## Homo sapiens SFPQ (Splicing factor, proline- and glutamine-rich) (entries 1 to 271 of 1358)

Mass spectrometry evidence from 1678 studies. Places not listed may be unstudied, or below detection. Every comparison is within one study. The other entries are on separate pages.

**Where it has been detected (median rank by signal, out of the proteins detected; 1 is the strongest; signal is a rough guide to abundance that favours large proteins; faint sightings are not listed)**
- cortical plate | #8 of 2600 (1 study)
- D283 Med cells | #20 of 9600 (1 study)
- acute myeloid leukemia cells | #18 of 4300 (1 study)
- ventricular zone | #15 of 2600 (1 study)
- Merkel cell carcinoma xenograft tumor (Homo sapiens with Mus musculus) | #36 of 11000 (1 study)
- HEK293T cells (Homo sapiens with Human immunodeficiency virus 1) | #10 of 800 (1 study)
- embryoid bodies | #31 of 7200 (1 study)
- Expi293F cells | #23 of 3400 (1 study)
- TEX cells | #33 of 6800 (1 study)
- Flp-In T-REx 293 cells | #37 of 8300 (1 study)
- KYSE-270 cells | #39 of 8300 (1 study)
- 1411H cells | #21 of 2100 (1 study)
- MD55A3 cells | #41 of 7700 (1 study)
- SaOS-2 cells | #38 of 5400 (2 studies, 9 to 67)
- neural stem cell spheroids | #30 of 2600 (1 study)
- giant cell tumor of bone cells | #49 of 7000 (1 study)
- OMM2.3 cells | #34 of 3300 (1 study)
- neurons | #48 of 5800 (1 study)
- 451Lu cells | #40 of 4000 (1 study)
- SK-N-BE(2) cells (Homo sapiens with Human alphaherpesvirus 3) | #49 of 5600 (1 study)
- HEK293T cells (Homo sapiens with Human immunodeficiency virus 2) | #19 of 820 (1 study)
- pancreatic neuroendocrine neoplasm | #56 of 7000 (1 study)
- Flp-In 293 cells | #59 of 7700 (1 study)
- osteosarcoma cells | #57 of 7100 (1 study)
- LS180 cells | #71 of 11000 (1 study)
- Ewing sarcoma cells | #61 of 7300 (1 study)
- double-positive cells | #55 of 5800 (1 study)
- embryonic stem cells | #62 of 7100 (6 studies, 12 to 220)
- A375R cells | #57 of 5600 (1 study)
- 1321N1 cells | #79 of 11000 (1 study)
- CD8+ CAR-T cells | #62 of 6400 (1 study)
- 293T cells (Homo sapiens with Severe acute respiratory syndrome coronavirus 2) | #68 of 7600 (1 study)
- NBL-S cells | #49 of 3900 (1 study)
- TT cells | #71 of 8100 (1 study)
- brainstem organoids | #44 of 3000 (1 study)
- SU.86.86 cells | #73 of 7900 (1 study)
- MDA-MB-435 cells | #37 of 2000 (1 study)
- 293T cells | #62 of 5400 (2 studies, 60 to 64)
- Huh7 cells (Homo sapiens with Severe acute respiratory syndrome coronavirus 2) | #65 of 5900 (2 studies, 54 to 76)
- PEO1 cells | #68 of 6300 (1 study)
- RH36 cells | #56 of 4300 (1 study)
- telencephalic organoids | #66 of 5900 (1 study)
- VCaP cells | #69 of 6300 (2 studies, 61 to 77)
- iPSC-derived podocytes | #52 of 3400 (1 study)
- COR-L24 cells | #83 of 8500 (1 study)
- medulloblastoma | #79 of 7700 (2 studies, 75 to 83)
- HPB-ALL cells | #52 of 3200 (1 study)
- peripheral blood AML blasts | #68 of 5500 (1 study)
- Mast97 cells | #88 of 8700 (1 study)
- SK-N-BE(2) cells | #77 of 6600 (2 studies, 40 to 110)
- iPSC-derived neural cells | #87 of 8300 (1 study)
- KM12L4a cells | #72 of 5600 (1 study)
- H9 embryonic stem cells | #65 of 4600 (1 study)
- MAST109 cells | #90 of 8700 (1 study)
- SH-SY5Y cells | #82 of 7100 (16 studies, middle half 62 to 120)
- RMG-1 cells | #49 of 2500 (1 study)
- skeletal muscle organoids | #30 of 920 (1 study)
- medulloblastoma tumor | #91 of 8300 (1 study)
- OV231 cells | #85 of 7200 (1 study)
- BxPC-3 cells | #58 of 3300 (3 studies, 58 to 180)
- Burkitt lymphoma tumor | #71 of 4900 (1 study)
- SK-MEL-28 cells | #86 of 7000 (2 studies, 79 to 92)
- SET-2 cells | #79 of 5900 (1 study)
- neural stem cells | #95 of 8400 (2 studies, 74 to 120)
- LNCaP-abl cells | #45 of 1900 (1 study)
- gastric cancer cell lines | #90 of 7500 (1 study)
- SW480 and SW620 cells | #63 of 3700 (1 study)
- Huh7 cells (Homo sapiens with SARS coronavirus) | #84 of 6500 (1 study)
- SF188 cells | #55 of 2800 (1 study)
- Hep3B2.1-7 cells | #85 of 6600 (1 study)
- P12-ICHIKAWA cells | #61 of 3300 (1 study)
- T-REx-293 cells | #89 of 7100 (2 studies, 83 to 95)
- HSMM-C3 cells | #68 of 4100 (1 study)
- T-ALL cells | #74 of 4800 (2 studies, 60 to 87)
- iPSC-derived cortical neurons | #80 of 5500 (2 studies, 72 to 87)
- liver sinusoidal endothelial cells | #90 of 6800 (1 study)
- PSN1 cells | #100 of 8900 (1 study)
- OVCAR-3 cells | #94 of 7300 (3 studies, 52 to 280)
- Huh7 cells (Homo sapiens with MERS coronavirus) | #91 of 6900 (1 study)
- U1 cells (Homo sapiens with Human immunodeficiency virus 1) | #89 of 6400 (1 study)
- iPSC-derived cardiac cells | #92 of 6800 (1 study)
- IMR-32 cells | #63 of 3200 (1 study)
- hESC-derived organoids | #95 of 7200 (1 study)
- stem cell-derived islets | #77 of 4700 (1 study)
- C-28/I2 cells | #70 of 3800 (1 study)
- NLF cells | #68 of 3600 (1 study)
- CuFi-5 cells | #69 of 3700 (1 study)
- iPSC-derived skeletal muscle cells | #39 of 1200 (1 study)
- A431/CCKBR cells | #68 of 3500 (1 study)
- UT-7 cells | #88 of 5900 (1 study)
- HEK293 Flp-In cells | #110 of 8400 (1 study)
- PeTa cells | #71 of 3700 (1 study)
- proximal tubular epithelial cells | #94 of 6400 (1 study)
- KCNR cells | #110 of 8700 (1 study)
- KARPAS-45 cells | #69 of 3400 (1 study)
- AC16 cells (Homo sapiens with Severe acute respiratory syndrome coronavirus 2) | #79 of 4400 (1 study)
- astrocytes (Homo sapiens with Human immunodeficiency virus 1 with Severe acute respiratory syndrome coronavirus 2) | #90 of 5600 (1 study)
- differentiated SH-SY5Y cells | #44 of 1300 (1 study)
- OPM-2 cells | #110 of 8100 (1 study)
- HaCaT cells (Homo sapiens with Human alphaherpesvirus 1) | #92 of 5800 (1 study)
- ERα-CALUX cells | #84 of 4700 (1 study)
- 22Rv1 cells | #87 of 5100 (9 studies, middle half 39 to 210)
- NCI-H660 cells | #120 of 9500 (1 study)
- SCC13 cells | #81 of 4400 (1 study)
- chronic lymphocytic leukemia cells | #76 of 3800 (3 studies, 48 to 100)
- DKFZ-BT40 cells | #93 of 5600 (1 study)
- pluripotent stem cell-derived neurons | #79 of 4100 (1 study)
- brain organoids (Homo sapiens with Oropouche virus) | #90 of 5200 (1 study)
- MEL202 R625G-DEG cells | #110 of 7900 (1 study)
- HSB-2 cells | #73 of 3300 (1 study)
- SD-1 cells | #96 of 5700 (1 study)
- MOLT-4 cells | #95 of 5600 (2 studies, 83 to 110)
- peripheral blood leukemia cells | #96 of 5600 (3 studies, 67 to 110)
- RS4;11 cells | #98 of 5800 (1 study)
- LP-1 cells | #120 of 8100 (1 study)
- renal proximal tubular epithelial cells | #110 of 7500 (1 study)
- VL-17A cells | #100 of 6100 (1 study)
- CCRF-CEM cells | #79 of 3600 (1 study)
- prostate cancer cells | #89 of 4500 (4 studies, 73 to 260)
- HEL92.1.7 cells | #100 of 5800 (1 study)
- naive B cells | #76 of 3300 (2 studies, 72 to 80)
- Hs 578T cells | #100 of 5600 (2 studies, 88 to 110)
- CD34+ hematopoietic stem/progenitor cells | #110 of 7000 (1 study)
- KMS-34 cells | #91 of 4700 (1 study)
- thymus | #74 of 3100 (1 study)
- renal proximal tubular epithelial cells (Homo sapiens with BK polyomavirus) | #120 of 7500 (1 study)
- neural progenitor cells | #84 of 4000 (6 studies, 49 to 500)
- WaGa cells (Homo sapiens with Merkel cell polyomavirus) | #87 of 4200 (1 study)
- N/TERT-1 keratinocytes | #110 of 6900 (1 study)
- NALM-6 cells | #120 of 8100 (1 study)
- KG-1a cells | #100 of 6000 (1 study)
- LGG275 astrocytoma cells | #99 of 5300 (1 study)
- pancreatic cancer cells | #110 of 6300 (3 studies, 81 to 450)
- A549-ACE2 cells (Homo sapiens with Severe acute respiratory syndrome coronavirus 2) | #100 of 5700 (3 studies, 65 to 200)
- HD-MB03 cells | #90 of 4300 (2 studies, 56 to 120)
- SU-DIPGXIII cells | #70 of 2600 (1 study)
- SeAx cells | #81 of 3500 (1 study)
- A375 cells | #100 of 5500 (15 studies, middle half 66 to 130)
- kidney organoids | #86 of 3800 (2 studies, 73 to 98)
- BPH1 cells | #55 of 1600 (1 study)
- MKL-1 cells (Homo sapiens with Merkel cell polyomavirus) | #87 of 3900 (1 study)
- KG-1 cells | #110 of 6000 (1 study)
- B cells | #75 of 2900 (3 studies, 29 to 380)
- DKFZ-BT66 cells | #110 of 5700 (1 study)
- LNCaP AI cells | #120 of 6700 (1 study)
- KBM-7 cells | #120 of 7500 (1 study)
- induced regulatory T cells | #83 of 3500 (1 study)
- A549-ACE2 cells | #110 of 5700 (3 studies, 67 to 210)
- bone marrow leukemic blasts | #66 of 2200 (1 study)
- HEK293 cells | #100 of 5200 (53 studies, middle half 63 to 140)
- breast cell lines | #69 of 2300 (1 study)
- induced neurons | #110 of 5900 (5 studies, 41 to 360)
- Huh7 cells | #120 of 6900 (13 studies, middle half 91 to 160)
- spleen | #82 of 3200 (1 study)
- HAP1 cells | #120 of 7000 (12 studies, middle half 97 to 150)
- naive pluripotent stem cells | #95 of 4300 (1 study)
- 2102Ep cells | #82 of 3200 (1 study)
- cortical organoids | #100 of 4800 (5 studies, 51 to 130)
- Ewing sarcoma xenograft tumors (Homo sapiens with Mus musculus) | #110 of 5600 (1 study)
- SW48 cells | #85 of 3400 (1 study)
- luminal progenitor cells | #110 of 5800 (1 study)
- induced pluripotent stem cells | #120 of 7000 (20 studies, middle half 80 to 200)
- WM239A cells | #120 of 7200 (1 study)
- PNT1A cells | #110 of 5300 (1 study)
- CD4+ T cells | #77 of 2700 (5 studies, 56 to 180)
- fibroblasts (Homo sapiens with Murine respirovirus) | #130 of 7300 (1 study)
- RD cells | #130 of 7700 (2 studies, 47 to 220)
- MM6 cells | #120 of 5900 (1 study)
- HepAD38 cells | #99 of 4400 (1 study)
- JJN-3 cells | #140 of 8400 (1 study)
- SK-N-SH cells (Homo sapiens with Severe acute respiratory syndrome coronavirus 2) | #100 of 4600 (1 study)
- U-937 cells | #110 of 4900 (7 studies, 91 to 630)
- BE(2)-C cells | #110 of 5400 (2 studies, 88 to 140)
- JeKo-1 cells | #110 of 5500 (1 study)
- urothelial cells | #130 of 7500 (1 study)
- astrocytes (Homo sapiens with Severe acute respiratory syndrome coronavirus 2) | #110 of 5600 (1 study)
- tumor | #120 of 6200 (1 study)
- ALL-SIL cells | #88 of 3300 (1 study)
- urothelial cells (Homo sapiens with BK polyomavirus) | #130 of 7500 (1 study)
- PEER cells | #90 of 3400 (1 study)
- A549 cells (Homo sapiens with Human adenovirus C serotype 5) | #120 of 5600 (1 study)
- pericytes (Homo sapiens with Human immunodeficiency virus 1 with Severe acute respiratory syndrome coronavirus 2) | #120 of 6500 (1 study)
- cultured cancer cells | #140 of 8300 (1 study)
- glioblastoma stem cells | #84 of 2900 (2 studies, 67 to 100)
- EOL-1 cells | #120 of 5900 (1 study)
- cortical neurons | #73 of 2200 (1 study)
- melanoma tumor | #82 of 2700 (1 study)
- A2780 cells | #120 of 6100 (4 studies, 88 to 190)
- LS174T cells | #110 of 4700 (2 studies, 100 to 110)
- pericytes (Homo sapiens with Severe acute respiratory syndrome coronavirus 2) | #130 of 6500 (1 study)
- prostate cancer organoids | #130 of 7100 (1 study)
- T24 cells | #87 of 3000 (3 studies, 66 to 180)
- CD34+ bone marrow cells | #100 of 4100 (1 study)
- low-grade serous ovarian carcinoma cell lines | #120 of 5500 (1 study)
- Calu-3 cells | #140 of 7400 (2 studies, 48 to 230)
- LOUCY cells | #97 of 3600 (1 study)
- PL-21 cells | #120 of 5700 (1 study)
- urothelial tumoroids | #100 of 3800 (1 study)
- tumor pericytes | #120 of 5600 (1 study)
- SKOV3-IP1 cells | #130 of 6300 (1 study)
- iPSC-derived cardioids | #110 of 4600 (1 study)
- patient-derived glioblastoma cells | #100 of 4100 (1 study)
- HK-2 cells | #110 of 4600 (2 studies, 78 to 140)
- cerebral organoids | #120 of 5400 (9 studies, middle half 110 to 140)
- PLB-985 cells | #130 of 5900 (1 study)
- SKM-1 cells | #130 of 6000 (1 study)
- BLM cells | #140 of 7700 (1 study)
- SK-N-SH cells | #95 of 3300 (1 study)
- SW480 cells | #130 of 6500 (9 studies, middle half 89 to 170)
- OCI-AML5 cells | #130 of 5900 (1 study)
- H460 cells | #120 of 4800 (2 studies, 80 to 150)
- JHOC-5 cells | #140 of 6900 (2 studies, 97 to 180)
- lung airway cells | #65 of 1500 (1 study)
- SIG-M5 cells | #130 of 5800 (1 study)
- SW620 cells | #120 of 5000 (6 studies, 69 to 140)
- Mono-Mac-6 cells | #130 of 6000 (1 study)
- ABC-1 cells | #98 of 3300 (1 study)
- Ramos cells | #120 of 4500 (5 studies, 94 to 390)
- HEL cells | #130 of 5500 (1 study)
- SK-OV-3 cells | #100 of 3400 (6 studies, 80 to 280)
- NCI-H929 cells | #160 of 8500 (1 study)
- iPSC-derived astrocytes (Homo sapiens with JC polyomavirus) | #150 of 7600 (1 study)
- LM3 cells | #130 of 5300 (1 study)
- ME-1 cells | #130 of 5800 (1 study)
- retinal pigment epithelium | #150 of 7100 (1 study)
- regulatory T cells | #97 of 3100 (1 study)
- cancer cell lines | #150 of 6900 (2 studies, 70 to 220)
- HK-2 cells (Homo sapiens with Severe acute respiratory syndrome coronavirus 2) | #120 of 4300 (1 study)
- HEK293T cells (Homo sapiens with Severe acute respiratory syndrome coronavirus 2) | #130 of 5200 (1 study)
- MOLT-16 cells | #100 of 3400 (1 study)
- HEK293T cells | #120 of 4700 (50 studies, middle half 84 to 260)
- chorionic villus | #46 of 680 (1 study)
- activated CD4+ T cells | #100 of 3400 (1 study)
- 1BR3-hTERT cells | #150 of 7400 (1 study)
- GP2d cells | #140 of 6200 (1 study)
- A549 cells (Homo sapiens with Influenza A virus) | #150 of 7100 (4 studies, 110 to 170)
- lymphoblastoid cells | #110 of 3600 (2 studies, 87 to 130)
- HMC3 cells | #160 of 8100 (2 studies, 120 to 200)
- naive T cells | #130 of 5400 (1 study)
- pericytes | #150 of 6500 (1 study)
- conventional CD4+ T cells | #99 of 3000 (1 study)
- urothelial tumor cells | #110 of 3700 (1 study)
- WM-266-4 cells | #91 of 2500 (1 study)
- ML-2 cells | #140 of 5800 (1 study)
- THP-1 cells (Homo sapiens with Semliki Forest virus) | #130 of 4900 (1 study)
- HFFF2 cells (Homo sapiens with Human betaherpesvirus 5) | #150 of 6800 (1 study)
- ovarian tumor | #160 of 7300 (3 studies, 95 to 210)
- neuroblastoma cells | #74 of 1600 (3 studies, 66 to 380)
- iPSC-derived neuronal cells | #160 of 7600 (1 study)
- H1792 cells | #100 of 2900 (1 study)
- umbilical cord blood | #88 of 2200 (1 study)
- memory T cells | #140 of 5500 (1 study)
- peripheral blood leukocytes | #120 of 4100 (1 study)
- NT2 cells | #150 of 6100 (2 studies, 110 to 180)
- RKO cells | #140 of 5200 (9 studies, middle half 110 to 160)
- H1688 cells | #89 of 2200 (1 study)
- SUM159PT cells | #140 of 5600 (6 studies, 51 to 430)
- choroid plexus organoids | #150 of 6300 (1 study)
- SK-N-SH cells (Homo sapiens with Japanese encephalitis virus) | #110 of 3200 (1 study)
- OV81.2 cells | #160 of 7200 (1 study)
- AMO-1 cells | #120 of 3900 (2 studies, 54 to 190)
- SUP-T1 cells | #100 of 2700 (2 studies, 66 to 140)
- LS1034 cells | #170 of 7900 (1 study)
- MDA-MB-468 cells | #150 of 5600 (5 studies, 78 to 440)
- CD4+CCR6+ T cells | #140 of 5000 (1 study)
- OCI-Ly1 cells | #170 of 7900 (1 study)
- LNCaP cells | #140 of 5000 (8 studies, middle half 95 to 160)
- A1847 cells | #130 of 4400 (1 study)
- SNU-423 cells | #160 of 6600 (1 study)
- frontal lobe | #110 of 3000 (1 study)
- HUVEC-CS cells | #150 of 5900 (1 study)